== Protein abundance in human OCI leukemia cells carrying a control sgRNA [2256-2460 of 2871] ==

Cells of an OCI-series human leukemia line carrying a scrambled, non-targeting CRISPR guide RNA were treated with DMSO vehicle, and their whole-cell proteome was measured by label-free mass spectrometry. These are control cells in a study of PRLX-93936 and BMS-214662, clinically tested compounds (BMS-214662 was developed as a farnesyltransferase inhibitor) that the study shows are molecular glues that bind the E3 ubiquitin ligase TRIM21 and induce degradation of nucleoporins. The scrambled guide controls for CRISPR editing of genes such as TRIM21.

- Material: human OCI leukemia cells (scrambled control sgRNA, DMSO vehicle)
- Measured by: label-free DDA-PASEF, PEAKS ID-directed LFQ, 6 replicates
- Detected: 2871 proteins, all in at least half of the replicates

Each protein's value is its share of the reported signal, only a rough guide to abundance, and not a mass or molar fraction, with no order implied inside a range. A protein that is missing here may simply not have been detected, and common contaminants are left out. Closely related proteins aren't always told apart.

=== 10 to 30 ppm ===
- AGFG1 (Arf-GAP domain and FG repeat-containing protein 1)
- ARF1 (ADP-ribosylation factor 1)
- CBX2 (Chromobox protein homolog 2)
- CMTR1 (Cap-specific mRNA (nucleoside-2'-O-)-methyltransferase 1)
- CNOT9 (CCR4-NOT transcription complex subunit 9)
- COX6C (Cytochrome c oxidase subunit 6C)
- DCP1A (mRNA-decapping enzyme 1A)
- DNTTIP1 (Deoxynucleotidyltransferase terminal-interacting protein 1)
- DNTTIP2 (Deoxynucleotidyltransferase terminal-interacting protein 2)
- EEFSEC (Selenocysteine-specific elongation factor)
- EMILIN2 (EMILIN-2)
- HDAC1 (Histone deacetylase 1)
- ISY1 (Pre-mRNA-splicing factor ISY1 homolog)
- IVNS1ABP (Influenza virus NS1A-binding protein)
- KAT8 (Histone acetyltransferase KAT8)
- KIF23 (Kinesin-like protein KIF23)
- LUZP1 (Leucine zipper protein 1)
- MYCBP2 (E3 ubiquitin-protein ligase MYCBP2)
- NFATC2IP (NFATC2-interacting protein)
- NUCB1 (Nucleobindin-1)
- PELO (Protein pelota homolog)
- PHACTR2 (Phosphatase and actin regulator 2)
- PIGK (GPI-anchor transamidase)
- PLK1 (Serine/threonine-protein kinase PLK1)
- PRC1 (Protein regulator of cytokinesis 1)
- PRKACB (cAMP-dependent protein kinase catalytic subunit beta)
- RBM27 (RNA-binding protein 27)
- RRM1 (Ribonucleoside-diphosphate reductase large subunit)
- SACM1L (Phosphatidylinositol-3-phosphatase SAC1)
- SCAF8 (SR-related and CTD-associated factor 8)
- SRGAP2B (SLIT-ROBO Rho GTPase-activating protein 2B)
- ZCCHC3 (Zinc finger CCHC domain-containing protein 3)
- ZNF598 (E3 ubiquitin-protein ligase ZNF598)

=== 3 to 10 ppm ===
- AAGAB (Alpha- and gamma-adaptin-binding protein p34)
- ABCC4 (ATP-binding cassette sub-family C member 4)
- ABRAXAS2 (BRISC complex subunit Abraxas 2)
- AHCTF1 (Protein ELYS)
- AKT2 (RAC-beta serine/threonine-protein kinase)
- ANKFY1 (Rabankyrin-5)
- AP2A2 (AP-2 complex subunit alpha-2)
- ARFIP1 (Arfaptin-1)
- ARIH1 (E3 ubiquitin-protein ligase ARIH1)
- ARL6IP4 (ADP-ribosylation factor-like protein 6-interacting protein 4)
- ATAD2 (ATPase family AAA domain-containing protein 2)
- AZI2 (5-azacytidine-induced protein 2)
- BABAM2 (BRISC and BRCA1-A complex member 2)
- BAG5 (BAG family molecular chaperone regulator 5)
- BIN2 (Bridging integrator 2)
- BUB1 (Mitotic checkpoint serine/threonine-protein kinase BUB1)
- CASP4 (Caspase-4)
- CCZ1 (Vacuolar fusion protein CCZ1 homolog)
- CD38 (ADP-ribosyl cyclase/cyclic ADP-ribose hydrolase 1)
- CDC16 (Cell division cycle protein 16 homolog)
- CDK11A (Cyclin-dependent kinase 11A)
- CDK5RAP3 (CDK5 regulatory subunit-associated protein 3)
- CENPC (Centromere protein C)
- CLCN7 (H(+)/Cl(-) exchange transporter 7)
- CNOT3 (CCR4-NOT transcription complex subunit 3)
- CPSF1 (Cleavage and polyadenylation specificity factor subunit 1)
- CPT1A (Carnitine O-palmitoyltransferase 1, liver isoform)
- CTNNA1 (Catenin alpha-1)
- DCPS (m7GpppX diphosphatase)
- DDX42 (ATP-dependent RNA helicase DDX42)
- DENND10 (DENN domain-containing protein 10)
- DERA (Deoxyribose-phosphate aldolase)
- DHX29 (ATP-dependent RNA helicase DHX29)
- DIABLO (Diablo IAP-binding mitochondrial protein)
- DLAT (Dihydrolipoyllysine-residue acetyltransferase component of pyruvate dehydrogenase complex, mitochondrial)
- DNAJA4 (DnaJ homolog subfamily A member 4)
- DNAJB14 (DnaJ homolog subfamily B member 14)
- DOCK10 (Dedicator of cytokinesis protein 10)
- EDC3 (Enhancer of mRNA-decapping protein 3)
- EIF2B2 (Translation initiation factor eIF2B subunit beta)
- EIF4A2 (Eukaryotic initiation factor 4A-II)
- ELL (RNA polymerase II elongation factor ELL)
- EPS15 (Epidermal growth factor receptor substrate 15)
- ERLIN2 (Erlin-2)
- ESYT2 (Extended synaptotagmin-2)
- FAM162A (Protein FAM162A)
- FAM76B (Protein FAM76B)
- FMR1 (Fragile X messenger ribonucleoprotein 1)
- FNDC3B (Fibronectin type III domain-containing protein 3B)
- FOXJ3 (Forkhead box protein J3)
- FYTTD1 (UAP56-interacting factor)
- GCLC (Glutamate--cysteine ligase catalytic subunit)
- GOLGA4 (Golgin subfamily A member 4)
- GOLGA5 (Golgin subfamily A member 5)
- GOPC (Golgi-associated PDZ and coiled-coil motif-containing protein)
- GPKOW (G-patch domain and KOW motifs-containing protein)
- GRWD1 (Glutamate-rich WD repeat-containing protein 1)
- GTF2E2 (Transcription initiation factor IIE subunit beta)
- GTF2H1 (General transcription factor IIH subunit 1)
- GTPBP1 (GTP-binding protein 1)
- GTPBP10 (GTP-binding protein 10)
- HAUS6 (HAUS augmin-like complex subunit 6)
- HDHD2 (Haloacid dehalogenase-like hydrolase domain-containing protein 2)
- HEXA (Beta-hexosaminidase subunit alpha)
- HMG20B (SWI/SNF-related matrix-associated actin-dependent regulator of chromatin subfamily E member 1-related)
- HMGCS1 (Hydroxymethylglutaryl-CoA synthase, cytoplasmic)
- HSF1 (Heat shock factor protein 1)
- HSP90AB2P (Putative heat shock protein HSP 90-beta 2)
- IQGAP2 (Ras GTPase-activating-like protein IQGAP2)
- IREB2 (Iron-responsive element-binding protein 2)
- KLC2 (Kinesin light chain 2)
- KLF16 (Krueppel-like factor 16)
- LEO1 (RNA polymerase-associated protein LEO1)
- LRIF1 (Ligand-dependent nuclear receptor-interacting factor 1)
- MEAF6 (Chromatin modification-related protein MEAF6)
- MICAL1 ([F-actin]-monooxygenase MICAL1)
- MRGBP (MRG/MORF4L-binding protein)
- MRPL21 (Large ribosomal subunit protein bL21m)
- MRPS15 (Small ribosomal subunit protein uS15m)
- MRPS23 (Small ribosomal subunit protein mS23)
- MTR (Methionine synthase)
- MX2 (Interferon-induced GTP-binding protein Mx2)
- NAA16 (N-alpha-acetyltransferase 16, NatA auxiliary subunit)
- NAGK (N-acetyl-D-glucosamine kinase)
- NDC80 (Kinetochore protein NDC80 homolog)
- NEK6 (Serine/threonine-protein kinase Nek6)
- NMD3 (60S ribosomal export protein NMD3)
- NOL10 (Nucleolar protein 10)
- NQO1 (NAD(P)H dehydrogenase [quinone] 1)
- NR2C2AP (Nuclear receptor 2C2-associated protein)
- NUB1 (NEDD8 ultimate buster 1)
- NUBP2 (Cytosolic Fe-S cluster assembly factor NUBP2)
- NUP205 (Nuclear pore complex protein Nup205)
- NUP62 (Nuclear pore glycoprotein p62)
- NUSAP1 (Nucleolar and spindle-associated protein 1)
- OGA (Protein O-GlcNAcase)
- P3H1 (Prolyl 3-hydroxylase 1)
- PACSIN2 (Protein kinase C and casein kinase substrate in neurons protein 2)
- PCK2 (Phosphoenolpyruvate carboxykinase [GTP], mitochondrial)
- PCYT2 (Ethanolamine-phosphate cytidylyltransferase)
- PDHX (Pyruvate dehydrogenase protein X component, mitochondrial)
- PFAS (Phosphoribosylformylglycinamidine synthase)
- PLCG2 (1-phosphatidylinositol 4,5-bisphosphate phosphodiesterase gamma-2)
- PNPO (Pyridoxine-5'-phosphate oxidase)
- POLR1C (DNA-directed RNA polymerases I and III subunit RPAC1)
- POLR2C (DNA-directed RNA polymerase II subunit RPB3)
- POLR2D (DNA-directed RNA polymerase II subunit RPB4)
- POLR2M (DNA-directed RNA polymerase II subunit GRINL1A, isoforms 4/5)
- POLR3C (DNA-directed RNA polymerase III subunit RPC3)
- POR (NADPH--cytochrome P450 reductase)
- PPIP5K2 (Inositol hexakisphosphate and diphosphoinositol-pentakisphosphate kinase 2)
- PPP2R5C (Serine/threonine-protein phosphatase 2A 56 kDa regulatory subunit gamma isoform)
- PRR11 (Proline-rich protein 11)
- PTCD3 (Small ribosomal subunit protein mS39)
- PTPN1 (Tyrosine-protein phosphatase non-receptor type 1)
- PTPN12 (Tyrosine-protein phosphatase non-receptor type 12)
- PYCARD (Apoptosis-associated speck-like protein containing a CARD)
- RAP1A (Ras-related protein Rap-1A)
- RBBP5 (Retinoblastoma-binding protein 5)
- RBM38 (RNA-binding protein 38)
- RBM5 (RNA-binding protein 5)
- RBM7 (RNA-binding protein 7)
- RDH11 (Retinol dehydrogenase 11)
- REPIN1 (DNA-binding protein REPIN1)
- RMDN1 (Regulator of microtubule dynamics protein 1)
- RMND5A (E3 ubiquitin-protein transferase RMND5A)
- RPL7L1 (Ribosomal protein uL30-like)
- RSF1 (Remodeling and spacing factor 1)
- RSU1 (Ras suppressor protein 1)
- SCFD2 (Sec1 family domain-containing protein 2)
- SDF4 (45 kDa calcium-binding protein)
- SEC24B (Protein transport protein Sec24B)
- SEC62 (Translocation protein SEC62)
- SKIC8 (Superkiller complex protein 8)
- SLC16A1 (Monocarboxylate transporter 1)
- SLC16A3 (Monocarboxylate transporter 4)
- SMG7 (Nonsense-mediated mRNA decay factor SMG7)
- SNRPA (U1 small nuclear ribonucleoprotein A)
- SPCS2 (Signal peptidase complex subunit 2)
- SPOUT1 (28S rRNA (uridine-N(3))-methyltransferase)
- SRGAP2C (SLIT-ROBO Rho GTPase-activating protein 2C)
- SRSF9 (Serine/arginine-rich splicing factor 9)
- STAM (Signal transducing adapter molecule 1)
- STK39 (STE20/SPS1-related proline-alanine-rich protein kinase)
- STRN (Striatin)
- TAF4 (Transcription initiation factor TFIID subunit 4)
- TBRG4 (FAST kinase domain-containing protein 4)
- TENT4B (Terminal nucleotidyltransferase 4B)
- TFCP2 (Alpha-globin transcription factor CP2)
- THYN1 (Thymocyte nuclear protein 1)
- TIA1 (Cytotoxic granule associated RNA binding protein TIA1)
- TOE1 (Target of EGR1 protein 1)
- TRAFD1 (TRAF-type zinc finger domain-containing protein 1)
- TRMT1 (tRNA (guanine(26)-N(2))-dimethyltransferase)
- UGDH (UDP-glucose 6-dehydrogenase)
- UNC13D (Protein unc-13 homolog D)
- USP16 (Ubiquitin carboxyl-terminal hydrolase 16)
- USP47 (Ubiquitin carboxyl-terminal hydrolase 47)
- UTRN (Utrophin)
- UXT (Protein UXT)
- VAV1 (Proto-oncogene vav)
- VCPIP1 (Deubiquitinating protein VCPIP1)
- VPS33A (Vacuolar protein sorting-associated protein 33A)
- WDSUB1 (WD repeat, SAM and U-box domain-containing protein 1)
- WNK1 (Serine/threonine-protein kinase WNK1)
- YARS2 (Tyrosine--tRNA ligase, mitochondrial)
- YEATS4 (YEATS domain-containing protein 4)
- ZC3H7A (Zinc finger CCCH domain-containing protein 7A)
- ZGPAT (Zinc finger CCCH-type with G patch domain-containing protein)
- ZMYM4 (Zinc finger MYM-type protein 4)
- ZNF76 (Zinc finger protein 76)
- ZNF830 (Zinc finger protein 830)